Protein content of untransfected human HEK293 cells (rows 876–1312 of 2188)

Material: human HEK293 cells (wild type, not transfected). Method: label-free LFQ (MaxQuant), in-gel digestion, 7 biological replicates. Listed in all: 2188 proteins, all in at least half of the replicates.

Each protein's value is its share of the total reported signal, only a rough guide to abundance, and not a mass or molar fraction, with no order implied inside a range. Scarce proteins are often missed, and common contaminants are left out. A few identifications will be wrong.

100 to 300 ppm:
gene	description
AARS2	Alanine--tRNA ligase, mitochondrial
AASDHPPT	L-aminoadipate-semialdehyde dehydrogenase-phosphopantetheinyl transferase
ACADSB	Short/branched chain specific acyl-CoA dehydrogenase, mitochondrial
ADK	Adenosine kinase
AKR7A2	Aflatoxin B1 aldehyde reductase member 2
ALDH1B1	Aldehyde dehydrogenase X, mitochondrial
ALDH5A1	Succinate-semialdehyde dehydrogenase, mitochondrial
AP1B1	AP-1 complex subunit beta-1
AP1M1	AP-1 complex subunit mu-1
AP2A1	AP-2 complex subunit alpha-1
AP3B1	AP-3 complex subunit beta-1
ARL3	ADP-ribosylation factor-like protein 3
ARPC3	Actin-related protein 2/3 complex subunit 3
ASS1	Argininosuccinate synthase
ATXN10	Ataxin-10
BRIX1	Ribosome biogenesis protein BRX1 homolog
CAPN1	Calpain-1 catalytic subunit
CAPN2	Calpain-2 catalytic subunit
CAPNS1	Calpain small subunit 1
CBS	Cystathionine beta-synthase
CBX5	Chromobox protein homolog 5
CDC37	Hsp90 co-chaperone Cdc37
CKAP5	Cytoskeleton-associated protein 5
CKMT1A	Creatine kinase U-type, mitochondrial
CMPK1	UMP-CMP kinase
COPS6	COP9 signalosome complex subunit 6
CRK	Adapter molecule crk
CRKL	Crk-like protein
CSNK2A2	Casein kinase II subunit alpha'
CSRP1	Cysteine and glycine-rich protein 1
DBNL	Drebrin-like protein
DDX18	ATP-dependent RNA helicase DDX18
DHX30	ATP-dependent RNA helicase DHX30
DIABLO	Diablo IAP-binding mitochondrial protein
DNAJB1	DnaJ homolog subfamily B member 1
DNAJC9	DnaJ homolog subfamily C member 9
DPYSL3	Dihydropyrimidinase-related protein 3
DRG1	Developmentally-regulated GTP-binding protein 1
DUT	Deoxyuridine 5'-triphosphate nucleotidohydrolase, mitochondrial
EDF1	Endothelial differentiation-related factor 1
EIF4G2	Eukaryotic translation initiation factor 4 gamma 2
ELOB	Elongin-B
EMD	Emerin
EPHX1	Epoxide hydrolase 1
ERO1A	ERO1-like protein alpha
ERP29	Endoplasmic reticulum resident protein 29
ERP44	Endoplasmic reticulum resident protein 44
FXR2	RNA-binding protein FXR2
G3BP2	Ras GTPase-activating protein-binding protein 2
GFPT1	Glutamine--fructose-6-phosphate aminotransferase [isomerizing] 1
GGCT	Gamma-glutamylcyclotransferase
GPS1	COP9 signalosome complex subunit 1
GRHPR	Glyoxylate reductase/hydroxypyruvate reductase
GRWD1	Glutamate-rich WD repeat-containing protein 1
GSN	Gelsolin
GSPT1	Eukaryotic peptide chain release factor GTP-binding subunit ERF3A
HACD3	Very-long-chain (3R)-3-hydroxyacyl-CoA dehydratase 3
HMGB3	High mobility group protein B3
HNRNPH2	Heterogeneous nuclear ribonucleoprotein H2
ISOC1	Isochorismatase domain-containing protein 1
LANCL1	Glutathione S-transferase LANCL1
LIG3	DNA ligase 3
MGST3	Glutathione S-transferase 3, mitochondrial
MMUT	Methylmalonyl-CoA mutase, mitochondrial
MPST	3-mercaptopyruvate sulfurtransferase
MTA2	Metastasis-associated protein MTA2
MTAP	S-methyl-5'-thioadenosine phosphorylase
MYDGF	Myeloid-derived growth factor
MYG1	MYG1 exonuclease
MYO1C	Unconventional myosin-Ic
MYO1D	Unconventional myosin-Id
NAA15	N-alpha-acetyltransferase 15, NatA auxiliary subunit
NAE1	NEDD8-activating enzyme E1 regulatory subunit
NDUFA9	NADH dehydrogenase [ubiquinone] 1 alpha subcomplex subunit 9, mitochondrial
NDUFV1	NADH dehydrogenase [ubiquinone] flavoprotein 1, mitochondrial
NNT	NAD(P) transhydrogenase, mitochondrial
NPLOC4	Nuclear protein localization protein 4 homolog
NSDHL	Sterol-4-alpha-carboxylate 3-dehydrogenase, decarboxylating
NUDT19	Acyl-coenzyme A diphosphatase NUDT19
NUP205	Nuclear pore complex protein Nup205
PABPN1	Polyadenylate-binding protein 2
PAFAH1B2	Platelet-activating factor acetylhydrolase IB subunit alpha2
PAK2	Serine/threonine-protein kinase PAK 2
PES1	Pescadillo homolog
PGM2	Phosphopentomutase
PIN4	Peptidyl-prolyl cis-trans isomerase NIMA-interacting 4
PPP1CB	Serine/threonine-protein phosphatase PP1-beta catalytic subunit
PPP1CC	Serine/threonine-protein phosphatase PP1-gamma catalytic subunit
PPP1R7	Protein phosphatase 1 regulatory subunit 7
PPP2R5D	Serine/threonine-protein phosphatase 2A 56 kDa regulatory subunit delta isoform
PRKAR2A	cAMP-dependent protein kinase type II-alpha regulatory subunit
PRPF31	U4/U6 small nuclear ribonucleoprotein Prp31
PRPS1	Ribose-phosphate pyrophosphokinase 1
PSPH	Phosphoserine phosphatase
PYGL	Glycogen phosphorylase, liver form
RAB1B	Ras-related protein Rab-1B
RALA	Ras-related protein Ral-A
RBBP4	Histone-binding protein RBBP4
RPA3	Replication protein A 14 kDa subunit
RPL37A	Large ribosomal subunit protein eL43
SAMM50	Sorting and assembly machinery component 50 homolog
SCAMP3	Secretory carrier-associated membrane protein 3
SEC24C	Protein transport protein Sec24C
SEPHS1	Selenide, water dikinase 1
SKIC8	Superkiller complex protein 8
SLC25A24	Mitochondrial adenyl nucleotide antiporter SLC25A24
SLIRP	SRA stem-loop-interacting RNA-binding protein, mitochondrial
SMS	Spermine synthase
SNRPG/SNRPGP15	Small nuclear ribonucleoprotein G
SNU13	NHP2-like protein 1
SRI	Sorcin
SRP54	Signal recognition particle subunit SRP54
SRSF10	Serine/arginine-rich splicing factor 10
SUCLG1	Succinate--CoA ligase [ADP/GDP-forming] subunit alpha, mitochondrial
SUMO1	Small ubiquitin-related modifier 1
TAF15	TATA-binding protein-associated factor 2N
TCERG1	Transcription elongation regulator 1
TES	Testin
THOC6	THO complex subunit 6
TOMM70	Mitochondrial import receptor subunit TOM70
TRA2A	Transformer-2 protein homolog alpha
UBAP2L	Ubiquitin-associated protein 2-like
UMPS	Uridine 5'-monophosphate synthase
UQCRFS1/UQCRFS1P1	Cytochrome b-c1 complex subunit Rieske, mitochondrial
VPS26A	Vacuolar protein sorting-associated protein 26A
VPS4B	Vacuolar protein sorting-associated protein 4B
XPOT	Exportin-T
XRN2	5'-3' exoribonuclease 2
ZNF207	BUB3-interacting and GLEBS motif-containing protein ZNF207

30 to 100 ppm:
symbol	protein_name
ACO1	Cytoplasmic aconitate hydratase
ACOT13	Acyl-coenzyme A thioesterase 13
ACSL3	Fatty acid CoA ligase Acsl3
ADD1	Alpha-adducin
ADH5	Alcohol dehydrogenase class-3
ADRM1	Proteasomal ubiquitin receptor ADRM1
AFDN	Afadin
AHNAK	Neuroblast differentiation-associated protein AHNAK
AK1	Adenylate kinase isoenzyme 1
AK3	GTP:AMP phosphotransferase AK3, mitochondrial
ALDH16A1	Aldehyde dehydrogenase family 16 member A1
ALDH1A2	Retinal dehydrogenase 2
ALDH3A2	Aldehyde dehydrogenase family 3 member A2
ALDOC	Fructose-bisphosphate aldolase C
ANXA4	Annexin A4
AP1G1	AP-1 complex subunit gamma-1
AP3M1	AP-3 complex subunit mu-1
ARF4	ADP-ribosylation factor 4
ARL8A	ADP-ribosylation factor-like protein 8A
ARPC1A	Actin-related protein 2/3 complex subunit 1A
ATP1B1	Sodium/potassium-transporting ATPase subunit beta-1
ATP5ME	ATP synthase F(0) complex subunit e, mitochondrial
ATP5MK	ATP synthase F(0) complex subunit k, mitochondrial
ATP6V1B2	V-type proton ATPase subunit B, brain isoform
ATXN2L	Ataxin-2-like protein
BAG2	BAG family molecular chaperone regulator 2
BAG6	Large proline-rich protein BAG6
BANF1	Barrier-to-autointegration factor
BAX	Apoptosis regulator BAX
BLVRB	Flavin reductase (NADPH)
BOLA2	BolA-like protein 2
BPNT1	3'(2'),5'-bisphosphate nucleotidase 1
CAB39	Calcium-binding protein 39
CAD	Multifunctional protein CAD
CAPRIN1	Caprin-1
CBX1	Chromobox protein homolog 1
CCAR1	Cell division cycle and apoptosis regulator protein 1
CCDC124	Coiled-coil domain-containing protein 124
CD2AP	CD2-associated protein
CDK2	Cyclin-dependent kinase 2
CDK4	Cyclin-dependent kinase 4
CDKN2A/CDKN2B	Cyclin-dependent kinase inhibitor 2A
CDV3	Protein CDV3 homolog
CFL2	Cofilin-2
CHORDC1	Cysteine and histidine-rich domain-containing protein 1
CHTOP	Chromatin target of PRMT1 protein
CNP	2',3'-cyclic-nucleotide 3'-phosphodiesterase
CNPY2	Protein canopy homolog 2
COPE	Coatomer subunit epsilon
COPS2	COP9 signalosome complex subunit 2
COPS5	COP9 signalosome complex subunit 5
COPZ1	Coatomer subunit zeta-1
CORO1B	Coronin-1B
CORO7	Coronin-7
COX6C	Cytochrome c oxidase subunit 6C
CPOX	Oxygen-dependent coproporphyrinogen-III oxidase, mitochondrial
CPSF7	Cleavage and polyadenylation specificity factor subunit 7
CRYZ	Quinone oxidoreductase
CTBP2	C-terminal-binding protein 2
CTNNB1	Catenin beta-1
CTNND1	Catenin delta-1
CUL1	Cullin-1
CUL3	Cullin-3
CYFIP1	Cytoplasmic FMR1-interacting protein 1
DAD1	Dolichyl-diphosphooligosaccharide--protein glycosyltransferase subunit DAD1
DARS2	Aspartate--tRNA ligase, mitochondrial
DBI	Acyl-CoA-binding protein
DCTN1	Dynactin subunit 1
DCXR	L-xylulose reductase
DDRGK1	DDRGK domain-containing protein 1
DDX19A	ATP-dependent RNA helicase DDX19A
DDX23	Probable ATP-dependent RNA helicase DDX23
DDX27	Probable ATP-dependent RNA helicase DDX27
DDX39A	ATP-dependent RNA helicase DDX39A
DNAAF5	Dynein axonemal assembly factor 5
DNAJA2	DnaJ homolog subfamily A member 2
DNAJB11	DnaJ homolog subfamily B member 11
DNAJC8	DnaJ homolog subfamily C member 8
DNPH1	5-hydroxymethyl-dUMP N-hydrolase
DPYSL5	Dihydropyrimidinase-related protein 5
DSTN	Destrin
DYNC1I2	Cytoplasmic dynein 1 intermediate chain 2
EBNA1BP2	Probable rRNA-processing protein EBP2
EBP	3-beta-hydroxysteroid-Delta(8),Delta(7)-isomerase
EEA1	Early endosome antigen 1
EIF2A	Eukaryotic translation initiation factor 2A
EIF2AK2	Interferon-induced, double-stranded RNA-activated protein kinase
EIF2B1	Translation initiation factor eIF2B subunit alpha
EIF3J	Eukaryotic translation initiation factor 3 subunit J
EIF4E	Eukaryotic translation initiation factor 4E
ELOC	Elongin-C
EMG1	Ribosomal RNA small subunit methyltransferase NEP1
EML4	Echinoderm microtubule-associated protein-like 4
ENAH	Protein enabled homolog
ERLIN2	Erlin-2
EXOSC10	Exosome complex component 10
FAM50A	Protein FAM50A
FDXR	NADPH:adrenodoxin oxidoreductase, mitochondrial
FKBP5	Peptidyl-prolyl cis-trans isomerase FKBP5
FKBP8	Peptidyl-prolyl cis-trans isomerase FKBP8
FMR1	Fragile X messenger ribonucleoprotein 1
FPPCON_ENSBTAP00000018574	
FPPCON_ENSBTAP00000024466	
FTO	Alpha-ketoglutarate-dependent dioxygenase FTO
GAA	Lysosomal alpha-glucosidase
GALK1	Galactokinase
GATAD2B	Transcriptional repressor p66-beta
GET3	ATPase GET3
GGH	Gamma-glutamyl hydrolase
GMDS	GDP-mannose 4,6 dehydratase
GNA11	Guanine nucleotide-binding protein subunit alpha-11
GNAI3	Guanine nucleotide-binding protein G(i) subunit alpha-3
GNAS	Guanine nucleotide-binding protein G(s) subunit alpha isoforms XLas
GNB2/GNB4	Guanine nucleotide-binding protein G(I)/G(S)/G(T) subunit beta-2
GNL1	Guanine nucleotide-binding protein-like 1
GNL3	Guanine nucleotide-binding protein-like 3
GNS	N-acetylglucosamine-6-sulfatase
GRB2	Growth factor receptor-bound protein 2
GRSF1	G-rich sequence factor 1
GSS	Glutathione synthetase
GSTM3	Glutathione S-transferase Mu 3
GTF3C5	General transcription factor 3C polypeptide 5
GTPBP1	GTP-binding protein 1
GTPBP4	GTP-binding protein 4
H1-0	Histone H1.0
HAGH	Hydroxyacylglutathione hydrolase, mitochondrial
HDDC2	5'-deoxynucleotidase HDDC2
HDGFL2	Hepatoma-derived growth factor-related protein 2
HIBCH	3-hydroxyisobutyryl-CoA hydrolase, mitochondrial
HMBS	Porphobilinogen deaminase
HSPA4L	Heat shock 70 kDa protein 4L
HSPBP1	Hsp70-binding protein 1
IDE	Insulin-degrading enzyme
IDI1	Isopentenyl-diphosphate Delta-isomerase 1
ILKAP	Integrin-linked kinase-associated serine/threonine phosphatase 2C
IPO4	Importin-4
JUP	Junction plakoglobin
KCTD12	BTB/POZ domain-containing protein KCTD12
LAMP2	Lysosome-associated membrane glycoprotein 2
LARP1	La-related protein 1
LGALS3BP	Galectin-3-binding protein
LIMA1	LIM domain and actin-binding protein 1
LUC7L3	Luc7-like protein 3
LYPLA1	Acyl-protein thioesterase 1
MACROH2A2	Core histone macro-H2A.2
MAP2K1	Dual specificity mitogen-activated protein kinase kinase 1
MAP2K2	Dual specificity mitogen-activated protein kinase kinase 2
MAVS	Mitochondrial antiviral-signaling protein
MCMBP	Mini-chromosome maintenance complex-binding protein
MCTS1/MCTS2	Malignant T-cell-amplified sequence 1
ME1	NADP-dependent malic enzyme
METAP2	Methionine aminopeptidase 2
MLEC	Malectin
MOV10	Helicase MOV-10
MRPL12	Large ribosomal subunit protein bL12m
MRPL19	Large ribosomal subunit protein bL19m
MRPL37	Large ribosomal subunit protein mL37
MRPS27	Small ribosomal subunit protein mS27
MTCH2	Mitochondrial carrier homolog 2
MTREX	Exosome RNA helicase MTR4
MYEF2	Myelin expression factor 2
NAA10	N-alpha-acetyltransferase 10
NCAPD2	Condensin complex subunit 1
NCKAP1	Nck-associated protein 1
NCLN	BOS complex subunit NCLN
NDUFA10	NADH dehydrogenase [ubiquinone] 1 alpha subcomplex subunit 10, mitochondrial
NDUFA12	NADH dehydrogenase [ubiquinone] 1 alpha subcomplex subunit 12
NDUFA13	NADH dehydrogenase [ubiquinone] 1 alpha subcomplex subunit 13
NDUFA4	Cytochrome c oxidase subunit NDUFA4
NDUFA8	NADH dehydrogenase [ubiquinone] 1 alpha subcomplex subunit 8
NDUFB10	NADH dehydrogenase [ubiquinone] 1 beta subcomplex subunit 10
NHLRC2	NHL repeat-containing protein 2
NIF3L1	NIF3-like protein 1
NIP7	60S ribosome subunit biogenesis protein NIP7 homolog
NIPSNAP1	Protein NipSnap homolog 1
NIPSNAP2	Protein NipSnap homolog 2
NOMO3/NOMO2	BOS complex subunit NOMO3
NTPCR	Cancer-related nucleoside-triphosphatase
NUCKS1	Nuclear ubiquitous casein and cyclin-dependent kinase substrate 1
NUP107	Nuclear pore complex protein Nup107
NUP133	Nuclear pore complex protein Nup133
NUTF2	Nuclear transport factor 2
PCK2	Phosphoenolpyruvate carboxykinase [GTP], mitochondrial
PDAP1	28 kDa heat- and acid-stable phosphoprotein
PDCD4	Programmed cell death protein 4
PDLIM5	PDZ and LIM domain protein 5
PDS5A	Sister chromatid cohesion protein PDS5 homolog A
PDXK	Pyridoxal kinase
PGRMC2	Membrane-associated progesterone receptor component 2
PITPNA	Phosphatidylinositol transfer protein alpha isoform
PM20D2	Xaa-Arg dipeptidase
PNPT1	Polyribonucleotide nucleotidyltransferase 1, mitochondrial
POLR1C	DNA-directed RNA polymerases I and III subunit RPAC1
POLR2B	DNA-directed RNA polymerase II subunit RPB2
POLR2E	DNA-directed RNA polymerases I, II, and III subunit RPABC1
POR	NADPH--cytochrome P450 reductase
PPIF	Peptidyl-prolyl cis-trans isomerase F, mitochondrial
PPIH	Peptidyl-prolyl cis-trans isomerase H
PPIL1	Peptidyl-prolyl cis-trans isomerase-like 1
PPP1R8	Nuclear inhibitor of protein phosphatase 1
PPT1	Palmitoyl-protein thioesterase 1
PRKACA	cAMP-dependent protein kinase catalytic subunit alpha
PRMT5	Protein arginine N-methyltransferase 5
PRP4K	Serine/threonine-protein kinase PRP4 homolog
PRPF4	U4/U6 small nuclear ribonucleoprotein Prp4
PRPF40A	Pre-mRNA-processing factor 40 homolog A
PRPF6	Pre-mRNA-processing factor 6
PSMD5	26S proteasome non-ATPase regulatory subunit 5
PSME2	Proteasome activator complex subunit 2
PSMG1	Proteasome assembly chaperone 1
PTPN11	Tyrosine-protein phosphatase non-receptor type 11
PYGB	Glycogen phosphorylase, brain form
QKI	KH domain-containing RNA-binding protein QKI
RAB8A	Ras-related protein Rab-8A
RAB9A	Ras-related protein Rab-9A
RANBP3	Ran-binding protein 3
RBM12	RNA-binding protein 12
RBM15	RNA-binding protein 15
RBM25	RNA-binding protein 25
RBM42	RNA-binding protein 42
RFC2	Replication factor C subunit 2
RFC4	Replication factor C subunit 4
RFC5	Replication factor C subunit 5
RNMT	mRNA cap guanine-N(7) methyltransferase
RPL36	Large ribosomal subunit protein eL36
RPRD1B	Regulation of nuclear pre-mRNA domain-containing protein 1B
RPS29	Small ribosomal subunit protein uS14
RPS6KA3	Ribosomal protein S6 kinase alpha-3
RTCA	RNA 3'-terminal phosphate cyclase
RTN3	Reticulon-3
S100A11	Protein S100-A11
SAP18	Histone deacetylase complex subunit SAP18
SART3	Spliceosome associated factor 3, U4/U6 recycling protein
SCAMP2	Secretory carrier-associated membrane protein 2
SCFD1	Sec1 family domain-containing protein 1
SCP2	Sterol carrier protein 2
SCRN1	Secernin-1
SEC13	Protein SEC13 homolog
SEC23A	Protein transport protein Sec23A
SEC23B	Protein transport protein Sec23B
SEC31A	Protein transport protein Sec31A
SEPTIN8	Septin-8
SF3A2	Splicing factor 3A subunit 2
SF3B4	Splicing factor 3B subunit 4
SF3B6	Splicing factor 3B subunit 6
SH3GLB1	Endophilin-B1
SLC25A1	Tricarboxylate transport protein, mitochondrial
SLC25A4	ADP/ATP translocase 1
SMARCC2	SWI/SNF complex subunit SMARCC2
SMC4	Structural maintenance of chromosomes protein 4
SNW1	SNW domain-containing protein 1
SNX3	Sorting nexin-3
SORD	Sorbitol dehydrogenase
SPCS2	Signal peptidase complex subunit 2
SRPK1	SRSF protein kinase 1
SRPRB	Signal recognition particle receptor subunit beta
SRSF11	Serine/arginine-rich splicing factor 11
SSR1	Translocon-associated protein subunit alpha
SSR4	Translocon-associated protein subunit delta
STAT1	Signal transducer and activator of transcription 1-alpha/beta
STAU1	Double-stranded RNA-binding protein Staufen homolog 1
STK26	Serine/threonine-protein kinase 26
STX7	Syntaxin-7
SUCLA2	Succinate--CoA ligase [ADP-forming] subunit beta, mitochondrial
SUGT1	Protein SGT1 homolog
SYAP1	Synapse-associated protein 1
TBCD	Tubulin-specific chaperone D
TBCE	Tubulin-specific chaperone E
TIPRL	TIP41-like protein
TLE3	Transducin-like enhancer protein 3
TMED9	Transmembrane emp24 domain-containing protein 9
TMEM43	Transmembrane protein 43
TMX1	Thioredoxin-related transmembrane protein 1
TMX3	Protein disulfide-isomerase TMX3
TNPO3	Transportin-3
TOR1AIP1	Torsin-1A-interacting protein 1
TP53	Cellular tumor antigen p53
TRIM25	E3 ubiquitin/ISG15 ligase TRIM25
TRIP13	Pachytene checkpoint protein 2 homolog
TSFM	Elongation factor Ts, mitochondrial
TSNAX	Translin-associated protein X
TSR1	Pre-rRNA-processing protein TSR1 homolog
TUBG1/TUBG2	Tubulin gamma-1 chain
TWF1	Twinfilin-1
U2SURP	U2 snRNP-associated SURP motif-containing protein
UBA3	NEDD8-activating enzyme E1 catalytic subunit
UBE2D3	Ubiquitin-conjugating enzyme E2 D3
UBE2K	Ubiquitin-conjugating enzyme E2 K
UBE2V2	Ubiquitin-conjugating enzyme E2 variant 2
UBLCP1	Ubiquitin-like domain-containing CTD phosphatase 1
UFD1	Ubiquitin recognition factor in ER-associated degradation protein 1
UFL1	E3 UFM1-protein ligase 1
UGDH	UDP-glucose 6-dehydrogenase
UNC45A	Protein unc-45 homolog A
UROD	Uroporphyrinogen decarboxylase
USO1	General vesicular transport factor p115
USP39	Ubiquitin carboxyl-terminal hydrolase 39
USP9X	Ubiquitin carboxyl-terminal hydrolase 9X
VPS29	Vacuolar protein sorting-associated protein 29
VRK1	Serine/threonine-protein kinase VRK1
WBP11	WW domain-binding protein 11
WDR18	WD repeat-containing protein 18
WDR77	Methylosome protein WDR77
XPO7	Exportin-7
YARS2	Tyrosine--tRNA ligase, mitochondrial
YES1	Tyrosine-protein kinase Yes
ZFR	Zinc finger RNA-binding protein
ZYX	Zyxin